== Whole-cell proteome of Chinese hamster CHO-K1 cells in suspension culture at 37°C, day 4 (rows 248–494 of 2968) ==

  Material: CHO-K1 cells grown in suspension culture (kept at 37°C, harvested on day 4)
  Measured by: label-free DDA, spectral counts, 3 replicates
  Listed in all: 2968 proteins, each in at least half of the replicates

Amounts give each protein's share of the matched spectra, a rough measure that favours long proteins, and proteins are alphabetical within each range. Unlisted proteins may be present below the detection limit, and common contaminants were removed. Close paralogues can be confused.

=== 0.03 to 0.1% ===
  Abce1 – ATP-binding cassette sub-family E member 1
  Actr1a – Alpha-centractin
  ADSS – Adenylosuccinate synthetase isozyme 2
  Ahsa1 – activator of HSP90 ATPase activity 1
  Akr1a1 – aldo-keto reductase family 1 member A1
  Aldh16a1 – Aldehyde dehydrogenase family 16 member A1
  APE – DNA-(apurinic or apyrimidinic site) lyase
  Arcn1 – Coatomer subunit delta
  Arf4 – ADP-ribosylation factor 4
  Arhgdia – Rho GDP-dissociation inhibitor 1
  Atp6v1a – V-type proton ATPase catalytic subunit A
  Bag3 – BAG family molecular chaperone regulator 3
  Canx – Calnexin
  Cavin1 – Polymerase I and transcript release factor
  Cdc42 – Cell division control protein 42 homolog
  Cdk1 – Cell division control protein 2-like
  Clic1 – Chloride intracellular channel protein
  Coro1b – Coronin
  Coro1c – Coronin
  Coro7 – Coronin
  Ctnnd1 – Catenin delta-1
  Ctsb – Cathepsin B
  Cttn – Src substrate cortactin
  Cul5 – Cullin-5
  Dbnl – Drebrin-like protein
  Dcps – Scavenger mRNA-decapping enzyme DcpS
  Dctn2 – Dynactin subunit 2
  Ddx17 – Putative ATP-dependent RNA helicase DDX17
  Ddx6 – Putative ATP-dependent RNA helicase DDX6
  Dhx30 – Putative ATP-dependent RNA helicase DHX30
  Dlat – Acetyltransferase component of pyruvate dehydrogenase complex
  Dld – Dihydrolipoyl dehydrogenase
  Eif2s2 – Eukaryotic translation initiation factor 2 subunit 2
  Eif2s3 – Eukaryotic translation initiation factor 2 subunit 3
  EIF3D – Eukaryotic translation initiation factor 3 subunit D
  Eif3i – Eukaryotic translation initiation factor 3 subunit I
  Eif3m – Eukaryotic translation initiation factor 3 subunit M
  Eif4b – Eukaryotic translation initiation factor 4B
  Eif5a – Eukaryotic translation initiation factor 5A-1
  Eif6 – Eukaryotic translation initiation factor 6
  Erp29 – Endoplasmic reticulum resident protein 29
  Esd – S-formylglutathione hydrolase
  Fh – Fumarate hydratase
  G3bp2 – Ras GTPase-activating protein-binding protein 2
  G3HCN2 – CTP synthase
  GNAI3 – Guanine nucleotide-binding protein G(i) subunit alpha-3
  Got2 – Aspartate aminotransferase
  Gpd2 – Glycerol-3-phosphate dehydrogenase
  Gstm3 – Glutathione S-transferase
  H671_8g19416 – Serine-threonine kinase receptor-associated protein
  Hdac1 – Histone deacetylase
  Hnrnpc – Heterogeneous nuclear ribonucleoprotein C-like 1-like isoform 5
  Hnrnpr – heterogeneous nuclear ribonucleoprotein R isoform X2
  I79_000778 – T-complex protein 1 subunit theta
  I79_000779 – T-complex protein 1 subunit theta
  I79_001065 – 26S proteasome non-ATPase regulatory subunit 11
  I79_001267 – Calcium-binding mitochondrial carrier protein Aralar1
  I79_001511 – Protein KIAA1967-like
  I79_001893 – Nardilysin
  I79_001963 – Arginyl-tRNA synthetase, cytoplasmic
  I79_002008 – Serine/threonine-protein phosphatase
  I79_002033 – Alpha-2-macroglobulin receptor-associated protein
  I79_002071 – Solute carrier family 2, facilitated glucose transporter member 9
  I79_002147 – Eukaryotic peptide chain release factor GTP-binding subunit ERF3B
  I79_002584 – Protein phosphatase 1G
  I79_002615 – SAM domain and HD domain-containing protein 1
  I79_002617 – Dolichyl-diphosphooligosaccharide--protein glycosyltransferase subunit 2
  I79_002900 – Nuclear pore complex protein Nup160
  I79_002999 – Nucleolar protein 58
  I79_003195 – Phosphoglucomutase-1
  I79_003416 – RRP12-like protein
  I79_003570 – Isocitrate dehydrogenase
  I79_003606 – Alpha-mannosidase 2C1
  I79_003765 – Protein disulfide-isomerase A3
  I79_003809 – EH domain-containing protein 4
  I79_003894 – Drebrin
  I79_003938 – Lamin-L(I)
  I79_004125 – Heterogeneous nuclear ribonucleoprotein A3
  I79_004334 – Voltage-dependent anion-selective channel protein 1
  I79_004785 – Septin-9
  I79_004826 – Aminopeptidase B
  I79_004830 – Importin-9
  I79_005133 – Glycosyltransferase 25 family member 1
  I79_005851 – Glucosidase 2 subunit beta
  I79_005867 – Dynamin
  I79_005894 – DNA (cytosine-5)-methyltransferase
  I79_006097 – Utrophin
  I79_006176 – Calpastatin
  I79_006606 – Protein VPRBP
  I79_006739 – 60S ribosomal protein L4
  I79_006766 – Importin subunit alpha
  I79_006860 – Sodium/potassium-transporting ATPase subunit alpha
  I79_006979 – Myoferlin
  I79_007174 – Splicing factor, proline-and glutamine-rich
  I79_007263 – Malate dehydrogenase
  I79_007540 – NMDA receptor-regulated protein 1
  I79_007550 – Eukaryotic translation initiation factor 3 subunit E
  I79_007683 – ATP-binding cassette sub-family F member 2
  I79_007793 – 26S protease regulatory subunit 4
  I79_007819 – Leukotriene A-4 hydrolase
  I79_007989 – Farnesyl pyrophosphate synthetase
  I79_008099 – tRNA (Cytosine-5-)-methyltransferase NSUN2
  I79_008315 – 26S protease regulatory subunit 8
  I79_008337 – Peroxiredoxin-2
  I79_008391 – ATP-dependent RNA helicase DDX39
  I79_008637 – UTP--glucose-1-phosphate uridylyltransferase
  I79_008649 – T-complex protein 1 subunit delta
  I79_008696 – Histone H2B
  I79_008802 – 26S protease regulatory subunit 7
  I79_009142 – Eukaryotic peptide chain release factor subunit 1
  I79_009588 – Hepatoma-derived growth factor
  I79_009834 – Disabled-like 2
  I79_010043 – Leucyl-tRNA synthetase, cytoplasmic
  I79_010472 – Nuclear pore complex protein Nup93
  I79_010495 – Basement membrane-specific heparan sulfate proteoglycan core protein
  I79_010569 – Transportin-1
  I79_010758 – Ras and Rab interactor-like protein
  I79_010783 – Transcription elongation factor SPT5
  I79_010870 – Glycyl-tRNA synthetase
  I79_010920 – Spectrin beta chain, brain 1
  I79_011108 – 14-3-3 protein eta
  I79_011666 – 14-3-3 protein beta/alpha
  I79_012085 – Chloride intracellular channel protein
  I79_012386 – rRNA 2'-O-methyltransferase fibrillarin
  I79_012882 – Macrophage-capping protein
  I79_013121 – Thioredoxin reductase 1, cytoplasmic
  I79_013226 – 40S ribosomal protein SA
  I79_013265 – Condensin complex subunit 3
  I79_013268 – Cytosol aminopeptidase
  I79_013360 – Bleomycin hydrolase
  I79_013410 – Apoptotic chromatin condensation inducer in the nucleus
  I79_013473 – Prostaglandin E synthase 3
  I79_013613 – SWI/SNF-related matrix-associated actin-dependent regulator of chromatin subfamily A member 5
  I79_013789 – Cordon-bleu protein-like 1
  I79_014020 – Nucleosome assembly protein 1-like 1
  I79_014098 – Cytoplasmic FMR1-interacting protein
  I79_014171 – Eukaryotic initiation factor 4A-III
  I79_014182 – Myosin-Ic
  I79_014432 – F-actin-capping protein subunit beta
  I79_014638 – SUMO-activating enzyme subunit 2
  I79_015375 – Plectin-1
  I79_015621 – Basic leucine zipper and W2 domain-containing protein 2
  I79_015744 – Annexin
  I79_016187 – Nuclear migration protein nudC
  I79_016255 – Cullin-4B
  I79_016312 – Protein phosphatase 1 regulatory subunit
  I79_016450 – Valyl-tRNA synthetase
  I79_016467 – Large proline-rich protein BAT3
  I79_016957 – Actin-binding protein anillin
  I79_017505 – Laminin subunit beta-1
  I79_017545 – Serine/threonine-protein phosphatase 2A 65 kDa regulatory subunit A alpha isoform
  I79_017672 – Phosphate carrier protein, mitochondrial
  I79_017678 – Lamina-associated polypeptide 2, isoforms alpha/zeta
  I79_017867 – Prolyl endopeptidase
  I79_017917 – Nuclear pore complex protein Nup98-Nup96
  I79_018157 – Glutathione S-transferase P
  I79_018277 – Actin, gamma-enteric smooth muscle
  I79_018369 – Major vault protein
  I79_019099 – Fermitin family-like 2
  I79_019367 – Heterogeneous nuclear ribonucleoprotein D0
  I79_019488 – Non-POU domain-containing octamer-binding protein
  I79_019614 – Myosin-XVIIIa
  I79_020332 – 60S ribosomal protein L7a
  I79_020720 – Structural maintenance of chromosomes protein 4
  I79_021281 – von Willebrand factor A domain-containing protein 5A
  I79_021698 – Heat shock cognate 71 kDa protein
  I79_021781 – ATP-dependent 6-phosphofructokinase
  I79_021945 – Pre-mRNA-processing factor 19
  I79_021963 – Aldose reductase-related protein 2
  I79_022093 – Spermidine synthase
  I79_022275 – Prolyl 3-hydroxylase 1
  I79_022895 – 60S ribosomal protein L23a
  I79_023113 – Apoptosis inhibitor 5
  I79_023340 – 4F2 cell-surface antigen heavy chain
  I79_023374 – Adenosylhomocysteinase
  I79_023615 – Procollagen-lysine,2-oxoglutarate 5-dioxygenase 1
  I79_023763 – Cysteinyl-tRNA synthetase, cytoplasmic
  I79_023826 – Structural maintenance of chromosomes protein 3
  I79_023832 – Leucine-rich repeat flightless-interacting protein 1
  I79_025070 – S-(hydroxymethyl)glutathione dehydrogenase
  I79_025448 – 26S proteasome non-ATPase regulatory subunit 13
  Kpna6 – Importin subunit alpha
  Lgals1 – Galectin
  Lima1 – LIM domain and actin-binding protein 1
  LOC100750822 – Cytochrome b-c1 complex subunit 2, mitochondrial
  LOC100752761 – Histone-binding protein RBBP7
  LOC100753254 – Glutathione S-transferase A4
  LOC100760352 – Serpin B6
  LOC100765627 – Nucleoside diphosphate kinase
  LOC100765914 – Nucleoside diphosphate kinase
  LOC100766941 – ATP-dependent RNA helicase DDX19A
  LOC100772005 – ATPase family AAA domain-containing protein 3
  LONP1 – Lon protease homolog, mitochondrial
  Mcm5 – DNA helicase
  Mdh1 – Malate dehydrogenase
  Metap2 – Methionine aminopeptidase 2
  Nop2 – Putative ribosomal RNA methyltransferase NOP2
  Oxct1 – Succinyl-CoA:3-ketoacid-coenzyme A transferase
  Pck2 – Phosphoenolpyruvate carboxykinase
  Pdlim1 – PDZ and LIM domain protein 1
  Pdxdc1 – Pyridoxal-dependent decarboxylase domain-containing protein 1
  Pebp1 – Phosphatidylethanolamine-binding protein 1
  Phb – Prohibitin
  Pitrm1 – Presequence protease, mitochondrial
  Plaa – Phospholipase A-2-activating protein
  Ppp2r1b – Serine/threonine-protein phosphatase 2A 65 kDa regulatory subunit A beta isoform
  Ppp6r3 – Serine/threonine-protein phosphatase 6 regulatory subunit 3
  Prdx3 – Thioredoxin-dependent peroxide reductase
  Prps2 – Ribose-phosphate pyrophosphokinase 2
  Psma1 – Proteasome subunit alpha type
  Psma2 – Proteasome subunit alpha type
  Psma4 – Proteasome subunit alpha type
  Psmb2 – Proteasome subunit beta
  Psmd12 – 26S proteasome non-ATPase regulatory subunit 12
  Psmd7 – 26S proteasome non-ATPase regulatory subunit 7
  Psme2 – Proteasome activator complex subunit 2
  Psme3 – Proteasome activator complex subunit 3
  Qars1 – Glutaminyl-tRNA synthetase
  Rab1b – Ras-related protein Rab-1B
  Rdx – Radixin
  Rhoa – Transforming protein RhoA
  Rpl10a – Ribosomal protein
  Rpl11 – 60S ribosomal protein L11
  Rpl8 – 60S ribosomal protein L8
  Rpl9 – 60S ribosomal protein L9
  Rplp2 – 60S acidic ribosomal protein P2
  Rps2 – 40S ribosomal protein S2
  Rps8 – 40S ribosomal protein S8
  Rsl1d1 – Ribosomal L1 domain-containing protein 1
  RTCB – tRNA-splicing ligase RtcB homolog
  Ruvbl1 – RuvB-like helicase
  Scp2 – Non-specific lipid-transfer protein
  Serpinb1 – Leukocyte elastase inhibitor A
  Sf3a1 – Splicing factor 3 subunit 1
  Sf3a3 – Splicing factor 3A subunit 3
  Slk – STE20-like serine/threonine-protein kinase
  Sord – Sorbitol dehydrogenase
  Srsf1 – Splicing factor, arginine/serine-rich 1, transcript variant 1
  Ssrp1 – FACT complex subunit SSRP1
  Supt6h – Transcription elongation factor spt6
  Tagln2 – Transgelin
  Taldo1 – Transaldolase
  Tgm2 – Protein-glutamine gamma-glutamyltransferase 2
  Trap1 – Heat shock protein 75 kDa, mitochondrial
  Umps – Uridine 5'-monophosphate synthase
  Wars1 – Tryptophanyl-tRNA synthetase, cytoplasmic
  Xpnpep1 – Xaa-Pro aminopeptidase 1